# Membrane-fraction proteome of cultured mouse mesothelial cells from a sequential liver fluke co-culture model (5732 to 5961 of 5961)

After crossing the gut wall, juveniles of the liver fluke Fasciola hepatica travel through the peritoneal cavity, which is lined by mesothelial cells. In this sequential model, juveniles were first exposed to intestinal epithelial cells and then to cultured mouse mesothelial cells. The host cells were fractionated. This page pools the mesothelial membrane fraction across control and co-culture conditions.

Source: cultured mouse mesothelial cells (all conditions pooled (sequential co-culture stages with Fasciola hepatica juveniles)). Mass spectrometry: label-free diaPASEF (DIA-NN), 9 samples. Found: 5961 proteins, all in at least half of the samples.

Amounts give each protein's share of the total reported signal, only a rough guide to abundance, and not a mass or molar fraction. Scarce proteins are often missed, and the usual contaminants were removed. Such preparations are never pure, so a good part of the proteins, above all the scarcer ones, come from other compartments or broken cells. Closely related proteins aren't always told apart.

| rank | symbol | amount (ppm) | detected in | annotated in |
| --- | --- | --- | --- | --- |
| 5732 | Tasor2 | 4.4 | 6/9 |  |
| 5733 | Polr2m | 4.4 | 6/9 |  |
| 5734 | Rab40c | 4.4 | 7/9 | cell membrane and cytoplasm |
| 5735 | Myzap | 4.3 | 6/9 | cytoplasm and cytoskeleton |
| 5736 | St3gal5 | 4.3 | 8/9 | Golgi |
| 5737 | Nepro | 4.3 | 5/9 | nucleus and nucleolus |
| 5738 | Hook2 | 4.3 | 7/9 | cytoplasm and cytoskeleton |
| 5739 | Smyd3 | 4.3 | 5/9 | cytoplasm and nucleus |
| 5740 | Itpripl1 | 4.3 | 6/9 | cell membrane |
| 5741 | Gtf3c6 | 4.3 | 7/9 | nucleus |
| 5742 | Ankhd1 | 4.3 | 5/9 |  |
| 5743 | Bmpr1a | 4.3 | 6/9 | cell membrane and cell surface |
| 5744 | Smg1 | 4.3 | 8/9 | nucleus and cytoplasm |
| 5745 | Ankmy2 | 4.3 | 5/9 | cell projection and cilium |
| 5746 | Abl2 | 4.3 | 9/9 | cytoplasm and cytoskeleton |
| 5747 | Osbpl7 | 4.2 | 7/9 |  |
| 5748 | Ssh2 | 4.2 | 6/9 | cytoplasm and cytoskeleton |
| 5749 | Ccnl1 | 4.2 | 9/9 | nucleus and nucleoplasm |
| 5750 | Tsc1 | 4.2 | 8/9 | lysosome and cytoplasm |
| 5751 | Dock5 | 4.2 | 7/9 | cytoplasm and cell membrane |
| 5752 | Ubr1 | 4.2 | 6/9 | cytoplasm and cytosol |
| 5753 | Kif1c | 4.2 | 8/9 | cytoplasm and cytoskeleton |
| 5754 | Bin3 | 4.2 | 6/9 | cytoplasm and cytoskeleton |
| 5755 | Fbh1 | 4.2 | 9/9 | nucleus and chromosome |
| 5756 | Dhx32 | 4.2 | 7/9 | nucleus and mitochondrion |
| 5757 | Ttc21b | 4.1 | 7/9 | cytoplasm and cytoskeleton |
| 5758 | Ttc4 | 4.1 | 5/9 | nucleus and nucleoplasm |
| 5759 | Fig4 | 4.1 | 7/9 | endosome membrane |
| 5760 | Rnf6 | 4.1 | 7/9 | nucleus and cytoplasm |
| 5761 | Inpp5b | 4.1 | 5/9 | cytoplasm and cytosol |
| 5762 | Smg6 | 4 | 8/9 | nucleus and nucleolus |
| 5763 | Hmg20a | 4 | 7/9 | nucleus |
| 5764 | Col8a1 | 4 | 6/9 | secreted and extracellular space |
| 5765 | Urgcp | 4 | 6/9 | cytoplasm and nucleus |
| 5766 | Glcci1 | 4 | 8/9 |  |
| 5767 | Large1 | 4 | 8/9 | Golgi |
| 5768 | Hus1 | 4 | 7/9 | nucleus and cytoplasm |
| 5769 | Ptx3 | 4 | 5/9 | secreted |
| 5770 | Rhbdf1 | 4 | 6/9 | endoplasmic reticulum and Golgi |
| 5771 | Bend3 | 4 | 5/9 | nucleus and nucleolus |
| 5772 | Mtss1 | 4 | 7/9 | cytoplasm and cytoskeleton |
| 5773 | Rbpj | 4 | 6/9 | nucleus and cytoplasm |
| 5774 | Morc4 | 4 | 6/9 | nucleus |
| 5775 | Atat1 | 4 | 5/9 | cytoplasm and membrane |
| 5776 | Mnd1 | 3.9 | 8/9 | nucleus |
| 5777 | Znf592 | 3.9 | 6/9 | nucleus |
| 5778 | Usp12 | 3.9 | 9/9 | nucleus and cytoplasm |
| 5779 | Wrap73 | 3.9 | 7/9 | cytoplasm and cytoskeleton |
| 5780 | Ak6 | 3.9 | 5/9 | cytoplasm and nucleus |
| 5781 | Hddc3 | 3.9 | 6/9 |  |
| 5782 | Mfsd6 | 3.9 | 8/9 | membrane |
| 5783 | Hmg20b | 3.8 | 8/9 | nucleus and chromosome |
| 5784 | Pxmp4 | 3.8 | 6/9 | peroxisome |
| 5785 | Ap5z1 | 3.8 | 5/9 | cytoplasm and nucleus |
| 5786 | Sh3bgrl2 | 3.8 | 8/9 | nucleus |
| 5787 | Myo9a | 3.8 | 7/9 | membrane and cytoplasm |
| 5788 | Hmgn2 | 3.8 | 8/9 | nucleus and cytoplasm |
| 5789 | Naa38 | 3.8 | 6/9 | cytoplasm and nucleus |
| 5790 | Kdm3a | 3.8 | 8/9 | cytoplasm and nucleus |
| 5791 | Ube3b | 3.8 | 8/9 | postsynaptic density |
| 5792 | Tmem248 | 3.7 | 5/9 | membrane |
| 5793 | Psmd10 | 3.7 | 5/9 | cytoplasm and nucleus |
| 5794 | Pik3ca | 3.7 | 9/9 |  |
| 5795 | Tango6 | 3.7 | 6/9 | membrane |
| 5796 | Dnah17 | 3.7 | 6/9 | cytoplasm and cytoskeleton |
| 5797 | Ift140 | 3.7 | 6/9 | cytoplasm and cytoskeleton |
| 5798 | Armc5 | 3.7 | 8/9 | nucleus and chromosome |
| 5799 | Polr2j | 3.7 | 7/9 | nucleus |
| 5800 | Dtl | 3.7 | 7/9 | nucleus and cytoplasm |
| 5801 | Cdkn2aipnl | 3.7 | 6/9 |  |
| 5802 | St3gal2 | 3.6 | 5/9 | Golgi and secreted |
| 5803 | Arhgef10 | 3.6 | 8/9 |  |
| 5804 | Fbxo33 | 3.6 | 5/9 |  |
| 5805 | Zbtb21 | 3.6 | 6/9 |  |
| 5806 | Nod1 | 3.6 | 6/9 | cell membrane and apical cell membrane |
| 5807 | Mapre2 | 3.6 | 5/9 | cytoplasm and cytoskeleton |
| 5808 | Bcl10 | 3.6 | 5/9 | cytoplasm and membrane raft |
| 5809 | Junb | 3.6 | 5/9 | nucleus |
| 5810 | Arhgap5 | 3.6 | 8/9 | cytoplasm and cell membrane |
| 5811 | Btbd9 | 3.6 | 9/9 |  |
| 5812 | Uxt | 3.6 | 6/9 | cytoplasm and nucleus |
| 5813 | Ralgapa1 | 3.6 | 8/9 | cytoplasm and nucleus |
| 5814 | Fkrp | 3.6 | 6/9 | Golgi and secreted |
| 5815 | Med7 | 3.5 | 6/9 | nucleus |
| 5816 | Pknox1 | 3.5 | 6/9 | nucleus |
| 5817 | Ncoa1 | 3.5 | 7/9 | nucleus |
| 5818 | Ccnt2/Ccnt1 | 3.5 | 6/9 | cytoplasm and perinuclear region |
| 5819 | Iqsec1 | 3.5 | 5/9 | cytoplasm and nucleus |
| 5820 | Vezf1 | 3.5 | 5/9 |  |
| 5821 | Hdac5 | 3.5 | 7/9 | nucleus and cytoplasm |
| 5822 | Cdk5rap2 | 3.5 | 8/9 | cytoplasm and cytoskeleton |
| 5823 | Zc3h3 | 3.5 | 8/9 | nucleus |
| 5824 | Secisbp2l | 3.5 | 6/9 |  |
| 5825 | Pip5k1c | 3.5 | 6/9 | cell membrane and endomembrane system |
| 5826 | Bag4 | 3.5 | 7/9 | cytoplasm |
| 5827 | Mllt10 | 3.5 | 7/9 | nucleus |
| 5828 | Ammecr1 | 3.5 | 6/9 | nucleus |
| 5829 | Ift25 | 3.5 | 5/9 | cell projection and cilium |
| 5830 | Zcchc9 | 3.4 | 8/9 | nucleus and nucleolus |
| 5831 | Gins2 | 3.4 | 6/9 | nucleus and chromosome |
| 5832 | Raph1 | 3.4 | 5/9 |  |
| 5833 | Ebf3/Ebf2 | 3.4 | 5/9 | nucleus |
| 5834 | Abi2 | 3.4 | 5/9 | cell projection and lamellipodium |
| 5835 | Tada2b | 3.4 | 7/9 |  |
| 5836 | Smarcal1 | 3.4 | 6/9 | nucleus |
| 5837 | Jak2 | 3.4 | 7/9 | endomembrane system and cytoplasm |
| 5838 | H2ac20/Hist2h2aa1 | 3.4 | 5/9 | nucleus and chromosome |
| 5839 | Stat2 | 3.4 | 5/9 | cytoplasm and nucleus |
| 5840 | Pygm | 3.3 | 7/9 |  |
| 5841 | Atxn3 | 3.3 | 5/9 | nucleus and lysosome |
| 5842 | Atg4c | 3.3 | 8/9 | cytoplasm |
| 5843 | Unk | 3.3 | 6/9 | cytoplasm |
| 5844 | Gpn1 | 3.3 | 6/9 | cytoplasm and nucleus |
| 5845 | Cep131 | 3.2 | 7/9 | cytoplasm and cytoskeleton |
| 5846 | Hdgfl3 | 3.2 | 8/9 | nucleus |
| 5847 | Cbx8 | 3.2 | 8/9 | nucleus and chromosome |
| 5848 | Lpin2 | 3.2 | 7/9 | nucleus and cytoplasm |
| 5849 | C1rl | 3.2 | 6/9 | secreted |
| 5850 | Fam110a | 3.2 | 6/9 | cytoplasm and cytoskeleton |
| 5851 | Traf3ip1 | 3.2 | 6/9 | cytoplasm and cytoskeleton |
| 5852 | Usp9y | 3.2 | 7/9 |  |
| 5853 | Dph2 | 3.1 | 5/9 |  |
| 5854 | Etfrf1 | 3.1 | 5/9 | mitochondrion |
| 5855 | Fgd3 | 3.1 | 8/9 | cytoplasm and cytoskeleton |
| 5856 | Klhl12 | 3.1 | 5/9 | cytoplasmic vesicle and copii-coated vesicle |
| 5857 | Pacs2 | 3 | 7/9 | endoplasmic reticulum and mitochondrion |
| 5858 | Tmem106c | 3 | 6/9 | endoplasmic reticulum and membrane |
| 5859 | Pfkfb3 | 3 | 6/9 |  |
| 5860 | Orc3 | 3 | 5/9 | nucleus and chromosome |
| 5861 | Zmat3 | 3 | 5/9 | nucleus and nucleolus |
| 5862 | Trpc4ap | 2.9 | 8/9 | cytoplasm and perinuclear region |
| 5863 | Tmsb4x | 2.9 | 5/9 | cytoplasm and cytoskeleton |
| 5864 | Mkrn1 | 2.9 | 6/9 |  |
| 5865 | Rrn3 | 2.9 | 5/9 | nucleus and nucleolus |
| 5866 | Lpar6 | 2.9 | 6/9 | cell membrane |
| 5867 | Hace1 | 2.9 | 6/9 | Golgi and cytoplasm |
| 5868 | Zmat2 | 2.9 | 8/9 | nucleus |
| 5869 | Zswim8 | 2.8 | 5/9 | cytoplasm and cytosol |
| 5870 | Supt20h | 2.8 | 6/9 |  |
| 5871 | Ap5m1 | 2.8 | 6/9 | cytoplasm and cytosol |
| 5872 | Jak3 | 2.7 | 5/9 | endomembrane system and cytoplasm |
| 5873 | Psmc3ip | 2.7 | 6/9 | nucleus |
| 5874 | Espl1 | 2.7 | 6/9 | cytoplasm and nucleus |
| 5875 | Arl14ep | 2.7 | 7/9 | cytoplasm |
| 5876 | Usp35 | 2.7 | 7/9 |  |
| 5877 | Recql4 | 2.7 | 7/9 | cytoplasm and nucleus |
| 5878 | Rsbn1 | 2.7 | 6/9 | nucleus |
| 5879 | Rc3h2/Rc3h1 | 2.7 | 8/9 | cytoplasm and p-body |
| 5880 | Phf14 | 2.7 | 5/9 | nucleus and chromosome |
| 5881 | Wdr73 | 2.6 | 5/9 | cytoplasm and cytoskeleton |
| 5882 | Gins1 | 2.6 | 6/9 | nucleus and chromosome |
| 5883 | Nkiras2 | 2.6 | 5/9 | cytoplasm |
| 5884 | Prex2 | 2.6 | 6/9 |  |
| 5885 | Brd7 | 2.6 | 5/9 | nucleus and chromosome |
| 5886 | Adamts1 | 2.6 | 5/9 | secreted and extracellular space |
| 5887 | Sos2/Sos1 | 2.6 | 6/9 |  |
| 5888 | Vps13d | 2.5 | 9/9 |  |
| 5889 | Slc38a9 | 2.5 | 7/9 | lysosome and late endosome membrane |
| 5890 | Camsap1 | 2.5 | 5/9 | cytoplasm and cytoskeleton |
| 5891 | Fam118b | 2.5 | 9/9 | nucleus and cajal body |
| 5892 | Rab28 | 2.5 | 5/9 | cell membrane and cytoplasm |
| 5893 | Xpc | 2.5 | 5/9 | nucleus and chromosome |
| 5894 | Yju2b | 2.5 | 8/9 | nucleus |
| 5895 | Cdc42ep2 | 2.5 | 5/9 | endomembrane system and cytoplasm |
| 5896 | Atg12 | 2.5 | 5/9 | cytoplasm and preautophagosomal structure membrane |
| 5897 | Ift80 | 2.4 | 8/9 | cytoplasm and cytoskeleton |
| 5898 | Mertk | 2.4 | 5/9 | cell membrane |
| 5899 | Q8K207 | 2.4 | 6/9 |  |
| 5900 | Stard13 | 2.4 | 6/9 | cytoplasm and membrane |
| 5901 | Als2 | 2.4 | 6/9 |  |
| 5902 | Tacc2 | 2.3 | 7/9 | cytoplasm and nucleus |
| 5903 | Arhgap10 | 2.3 | 5/9 | cytoplasm and perinuclear region |
| 5904 | Eif4enif1 | 2.3 | 7/9 | cytoplasm and nucleus |
| 5905 | Pdxp | 2.3 | 5/9 | cytoplasm and cytosol |
| 5906 | Cinp | 2.3 | 5/9 | nucleus |
| 5907 | Nab1 | 2.2 | 7/9 | nucleus |
| 5908 | Ttk | 2.2 | 9/9 |  |
| 5909 | Pde1c | 2.2 | 6/9 | lysosome |
| 5910 | Dipk1a | 2.2 | 5/9 | endoplasmic reticulum |
| 5911 | Bcl9 | 2.1 | 7/9 | nucleus |
| 5912 | Usp48 | 2.1 | 5/9 | cytoplasm and nucleus |
| 5913 | Nphp3 | 2.1 | 7/9 | cell projection and cilium |
| 5914 | Frmd4a | 2.1 | 6/9 | cytoplasm and cytoskeleton |
| 5915 | Gas8 | 2.1 | 6/9 | cytoplasm and cytoskeleton |
| 5916 | Ppcdc | 2 | 5/9 |  |
| 5917 | Trim3 | 2 | 6/9 | cytoplasm and early endosome |
| 5918 | Myo7a | 2 | 5/9 | cytoplasm and cell cortex |
| 5919 | Ube2q2 | 2 | 6/9 | cytoplasm |
| 5920 | Kansl3 | 2 | 6/9 | nucleus and mitochondrion |
| 5921 | Fastkd5 | 1.9 | 5/9 | mitochondrion |
| 5922 | Ckap2 | 1.9 | 6/9 | cytoplasm and cytoskeleton |
| 5923 | Unc5b | 1.9 | 6/9 | cell membrane and membrane raft |
| 5924 | Cdkn1a | 1.9 | 6/9 | cytoplasm and nucleus |
| 5925 | Nol3 | 1.9 | 6/9 | cytoplasm and mitochondrion |
| 5926 | Zfhx3 | 1.9 | 7/9 | nucleus and cytoplasm |
| 5927 | Fbxl15 | 1.8 | 5/9 | cytoplasm |
| 5928 | Rad1 | 1.7 | 5/9 | nucleus |
| 5929 | Kdm5a | 1.7 | 6/9 | nucleus and nucleolus |
| 5930 | Incenp | 1.7 | 5/9 | chromosome and centromere |
| 5931 | Xpo6 | 1.7 | 5/9 | nucleus and cytoplasm |
| 5932 | Ppp1r14b | 1.6 | 5/9 | cytoplasm |
| 5933 | Lzts2 | 1.6 | 5/9 | cytoplasm and cytoskeleton |
| 5934 | Lrig2 | 1.6 | 7/9 | cell membrane and cytoplasm |
| 5935 | Brd1 | 1.6 | 6/9 | nucleus and chromosome |
| 5936 | Spg11 | 1.6 | 7/9 | cytoplasm and cytosol |
| 5937 | Cnot6 | 1.5 | 6/9 | cytoplasm and nucleus |
| 5938 | Ldb1 | 1.5 | 5/9 | nucleus |
| 5939 | Ebag9 | 1.5 | 8/9 | Golgi |
| 5940 | Dusp12 | 1.4 | 6/9 | nucleus and cytoplasm |
| 5941 | Sp3 | 1.4 | 5/9 | nucleus and pml body |
| 5942 | Selenoi | 1.4 | 5/9 | endoplasmic reticulum |
| 5943 | Ift46 | 1.4 | 5/9 | cytoplasm and cytoskeleton |
| 5944 | Usp3 | 1.4 | 7/9 | nucleus and cytoplasm |
| 5945 | Gon4l | 1.4 | 6/9 | nucleus |
| 5946 | Lipe | 1.4 | 6/9 | cell membrane and membrane |
| 5947 | Prkag2 | 1.4 | 5/9 |  |
| 5948 | Cop1 | 1.3 | 5/9 | nucleus and cytoplasm |
| 5949 | Ncoa2 | 1.3 | 5/9 | nucleus |
| 5950 | Fchsd2 | 1.2 | 6/9 | cytoplasm and cell junction |
| 5951 | Wdr7 | 1.2 | 6/9 |  |
| 5952 | Prpf40b | 1.2 | 5/9 | nucleus |
| 5953 | Unc119 | 1.2 | 5/9 | cytoplasm and cytoskeleton |
| 5954 | Lin54 | 1.1 | 8/9 | nucleus |
| 5955 | Rad54l2 | 0.99 | 5/9 | nucleus |
| 5956 | Syde1 | 0.98 | 7/9 |  |
| 5957 | Rlim | 0.91 | 5/9 | nucleus |
| 5958 | Svbp | 0.85 | 6/9 | cytoplasm and secreted |
| 5959 | Cacul1 | 0.74 | 5/9 |  |
| 5960 | Evi5 | 0.68 | 6/9 | nucleus and cytoplasm |
| 5961 | Pcdh7 | 0.61 | 6/9 |  |